RUNX3 Runt-related transcription factor 3, Homo sapiens

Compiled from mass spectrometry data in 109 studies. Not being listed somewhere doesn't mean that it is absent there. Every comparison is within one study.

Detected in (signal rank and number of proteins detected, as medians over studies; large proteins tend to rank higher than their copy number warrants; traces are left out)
• CD8+ CAR-T cells [rank 740 of 6400 (1 study)]
• CD4+ T cells [rank 910 of 7700 (3 studies, 770 to 1300)]
• CD4+ CAR-T cells [rank 980 of 5100 (1 study)]
• LP-1 cells [rank 1700 of 8100 (1 study)]
• OPM-2 cells [rank 2000 of 8100 (1 study)]
• CD8+ T cells [rank 1100 of 2400 (2 studies, 860 to 1400)]
• SK-MEL-28 cells [rank 1900 of 7000 (2 studies, 1400 to 2500)]
• 451Lu cells [rank 1500 of 4000 (1 study)]
• THP-1 macrophages [rank 1800 of 5500 (3 studies, 1600 to 3300)]
• ALL-SIL cells [rank 1400 of 3300 (1 study)]
• T cells [rank 1600 of 3900 (6 studies, 860 to 2800)]
• CD3+ T cells [rank 1500 of 3100 (1 study)]
• HMy2.C1R cells [rank 2400 of 7700 (1 study)]
• naive B cells [rank 1600 of 3300 (2 studies, 1200 to 1900)]
• T2 cells [rank 1900 of 4700 (1 study)]
• umbilical cord blood [rank 1300 of 2200 (1 study)]
• spleen [rank 1600 of 3200 (1 study)]
• KARPAS-45 cells [rank 1700 of 3400 (1 study)]
• K029A cells [rank 2400 of 6600 (1 study)]
• memory T cells [rank 2200 of 5500 (1 study)]
• SK-MEL-239 cells [rank 2100 of 4700 (1 study)]
• LOUCY cells [rank 2000 of 3600 (1 study)]
• KMS-34 cells [rank 2300 of 4700 (1 study)]
• CD8+ T cell clones [rank 1800 of 2800 (1 study)]
• thymus [rank 1900 of 3100 (1 study)]
• HSB-2 cells [rank 2100 of 3300 (1 study)]
• KG-1a cells [rank 2800 of 6000 (1 study)]
• peripheral blood mononuclear cells [rank 2900 of 6100 (4 studies, 2500 to 3300)]
• HPB-ALL cells [rank 2100 of 3200 (1 study)]
• naive T cells [rank 2700 of 5400 (1 study)]
• regulatory T cells [rank 2100 of 3100 (1 study)]
• chronic lymphocytic leukemia cells [rank 2400 of 4000 (2 studies, 2200 to 2600)]
• induced regulatory T cells [rank 2300 of 3500 (1 study)]
• BT-549 cells [rank 3200 of 7000 (1 study)]
• iPSC-derived microglia [rank 3200 of 6700 (2 studies, 3100 to 3300)]
• OCI-Ly1 cells [rank 3400 of 7900 (1 study)]
• SEM cells [rank 3500 of 8100 (1 study)]
• KG-1 cells [rank 3100 of 6000 (1 study)]
• H4 cells [rank 2900 of 5100 (1 study)]
• activated CD4+ T cells [rank 2400 of 3400 (1 study)]
• HCT116 cells [rank 4000 of 9600 (2 studies, 1300 to 6700)]
• iPSC-derived macrophages [rank 3500 of 7200 (2 studies, 2700 to 4300)]
• LPS141 cells [rank 3500 of 6600 (1 study)]
• tonsil [rank 3100 of 5000 (1 study)]
• U-937 cells [rank 2900 of 4400 (2 studies, 1700 to 4100)]
• JJN-3 cells [rank 4100 of 8400 (1 study)]
• HT-1080 cells [rank 4000 of 8200 (1 study)]
• MM.1S cells [rank 3000 of 4600 (1 study)]
• microglia [rank 3800 of 7200 (1 study)]
• RC-K8 cells [rank 4100 of 7800 (1 study)]
• MOLM-13 cells [rank 3800 of 6600 (2 studies, 2000 to 5600)]
• SD-1 cells [rank 3600 of 5700 (1 study)]
• TEX cells [rank 3900 of 6800 (1 study)]
• SK-MEL-2 cells [rank 3800 of 6600 (1 study)]
• SW620 cells [rank 3900 of 6800 (3 studies, 1400 to 5300)]
• HL-60 cells [rank 3500 of 5300 (3 studies, 1800 to 4000)]
• A375 cells [rank 4200 of 7400 (4 studies, 2000 to 5100)]
• MV4-11 cells [rank 4100 of 6700 (3 studies, 2500 to 5500)]
• Jurkat cells [rank 4500 of 8100 (2 studies, 4300 to 4800)]
• A375R cells [rank 3800 of 5600 (1 study)]
• HEK293 cells [rank 4600 of 8100 (3 studies, 960 to 7100)]
• monocyte-derived macrophages [rank 4100 of 6300 (2 studies, 3800 to 4300)]
• skin tumor [rank 4200 of 6500 (1 study)]
• melanoma [rank 4600 of 7300 (1 study)]
• mobilized peripheral blood CD34+ cells [rank 4900 of 8300 (1 study)]
• SW480 cells [rank 5000 of 8200 (4 studies, 4300 to 5300)]
• MCF7 cells [rank 4600 of 6900 (1 study)]
• KBM-7 cells [rank 5000 of 7500 (1 study)]
• KYSE-270 cells [rank 5300 of 8300 (1 study)]
• MD55A3 cells [rank 5100 of 7700 (1 study)]
• colorectal tumor [rank 5900 of 10000 (1 study)]
• HAP1 cells [rank 5600 of 9000 (2 studies, 5400 to 5900)]
• MDA-MB-468 cells [rank 6200 of 11000 (1 study)]
• U2OS cells [rank 6100 of 9000 (2 studies, 5500 to 6600)]
• head and neck squamous cell carcinoma tumor [rank 6200 of 9200 (1 study)]
• NCI-H660 cells [rank 6300 of 9500 (1 study)]
• 1321N1 cells [rank 6800 of 11000 (1 study)]
• T-REx-293 cells [rank 6200 of 8900 (1 study)]
• PC-3 cells [rank 6300 of 9000 (1 study)]

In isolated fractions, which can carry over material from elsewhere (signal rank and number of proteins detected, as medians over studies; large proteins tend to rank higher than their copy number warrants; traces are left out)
• HL-60 cells, nucleus [rank 290 of 1900 (1 study)]

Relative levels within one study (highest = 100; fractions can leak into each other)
• bone cancer cell lines 100, haematopoietic and lymphoid cancer cell lines 66, upper aerodigestive tract cancer cell lines 23, thyroid cancer cells 21, down to pleura cancer cell lines 4
• SUM149PT cells 100, MDA-MB-157 cells 32, BT-20 cells 16, HCC1143 cells 14, down to T47D cells 8
• HCC1599 cells 100, MDA-MB-468 cells 100, MDA-MB-231 cells 61, HCC1937 cells 56, down to MDA-MB-453 cells 34
• KG-1a cells 100, KG-1 cells 81, SD-1 cells 57, U-937 cells 39, down to Kasumi-1 cells 9
• G-361 cells 100, SK-MEL-1 cells 71, SK-MEL-3 cells 68, SH-4 cells 50, down to A375 cells 31
• ALL-SIL cells 100, TALL-104 cells 98, CCRF-HSB-2 cells 73, COG-LL-332h cells 70, down to COG-LL-394h cells 7
• SK-MEL-2 cells 100, LPS141 cells 63, Jurkat cells 16, BLM cells 11

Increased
• CR-1-31-B (10 nM, 36 h) vs DMSO — human A375 melanoma cells — 1.6x (n=4)
• influenza A virus infection (18 h) vs mock — human A549 cells — 1.7x (n=3)
• EBV infection (2 days) vs uninfected — primary B cells isolated from human peripheral blood and cultured — 1.9x (n=3)
• EBV infection (4 days) vs uninfected — primary B cells isolated from human peripheral blood and cultured — 1.7x (n=3)
• EBV infection (7 days) vs uninfected — primary B cells isolated from human peripheral blood and cultured — 1.6x (n=3)
• EBV infection (14 days) vs uninfected — primary B cells isolated from human peripheral blood and cultured — 1.4x (n=3)
• doxycycline-induced EWSR1-FLI1 knockdown vs untreated — human EW-1 Ewing sarcoma cells with doxycycline-inducible EWSR1-FLI1 shRNA — 1.5x (n=3)
• erdafitinib-resistant vs parental — human JMSU1 bladder cancer cells — 2.7x (n=3)
• activation for 6 h vs unstimulated — human Jurkat T cells — 1.7x (n=3)
• activation for 18 h vs unstimulated — human Jurkat T cells — 2.1x (n=3)
• CDS2 knockout vs control sgRNA — human SK-MEL-2 melanoma cells — 1.8x (n=4)
• PMA-differentiated M0 macrophages vs undifferentiated THP-1 monocytes — PMA-differentiated human THP-1 macrophages vs human THP-1 cells — 1.6x (n=3)

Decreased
• BRAF-inhibitor-resistant A375R vs parental A375, both DMSO-treated — BRAF-inhibitor-resistant human A375R melanoma cells selected with PLX4032 vs human A375 melanoma cells — 2x (n=4)
• doxycycline-induced EWSR1-FLI1 knockdown vs untreated — human CHLA-10 Ewing sarcoma cells with doxycycline-inducible EWSR1-FLI1 shRNA — 1.6x (n=3)
• 14 days on 3D PDMS scaffolds vs day 0 — CD34-positive hematopoietic stem cells from mobilized peripheral blood of healthy donors, expanded in vitro — 2.3x (n=4)
• NCGC-6782 (1 µM, 24 h) vs DMSO — human HT-1080 cells — 2x (n=4)
• 10 µM DUBTAC A1 (48 h) vs DMSO — human Huh7 cells — 1.6x (n=3)
• chronic BRAF-inhibitor resistant vs parental, both DMSO-treated — human K029A melanoma cells — 3.9x (n=3)
• SW620 vs SW480 cells — human SW620 colorectal adenocarcinoma cells vs human SW480 colorectal adenocarcinoma cells — 1.3x (n=3)
• MVA infection (12 h) vs mock-infected (12 h) — PMA-differentiated human THP-1 macrophages — 1.6x (n=2)
• MVA infection with cytosine arabinoside (12 h) vs mock-infected (12 h) — PMA-differentiated human THP-1 macrophages — 1.4x (n=2)

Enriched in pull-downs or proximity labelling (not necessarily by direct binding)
• PRICKLE2 miniTurboID vs miniTurboID alone — streptavidin pull-downs of biotinylated proteins from human HEK293 T-REx cells expressing miniTurboID-V5 — 3.6x (n=5)
• anti-DCAF1 pull-down vs IgG pull-down, VPR08 (150)-treated cells — immunoprecipitates from human JJN3 myeloma cells — quantified only in DCAF1 VPR08 150 (n=3)
• CXXC1 pull-down vs IgG control — anti-IgG, anti-CXXC1 and anti-SETD1 immunoprecipitations from human multiple myeloma cells — quantified only in CXXC1 IP (n=4)

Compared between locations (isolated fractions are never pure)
• nucleus vs cytosol, resting cells — Homo sapiens CD4+ T cells — 8.2x higher (n=3)
• CD8+ T cells vs B cells — Homo sapiens — quantified only in CD8 T cells (n=4)
• monocytes vs CD8+ T cells — Homo sapiens — quantified only in CD8 T cells (n=4)
• RS4;11 B-ALL cells vs EBV B lymphoblastoid cells — Homo sapiens cell surface — quantified only in EBV B cells (n=3)

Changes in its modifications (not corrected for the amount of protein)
• K192 acetylation (Q13761): KANSL2 knockout vs wild type — human JJN3 multiple myeloma cells — 1.5x higher (n=4)
• K28 acetylation (Q13761): KANSL2 knockout vs wild type — human JJN3 multiple myeloma cells — 1.3x higher (n=4)
• S17 phosphorylation (Q13761): 30 min anti-IgM stimulation vs unstimulated, both with DMSO solvent — human BL-2 Burkitt lymphoma cells — 1.4x higher (n=2)
• T231 phosphorylation (Q13761): 10% serum (10 min) vs untreated — human ML-1 cells — 140x higher (n=4)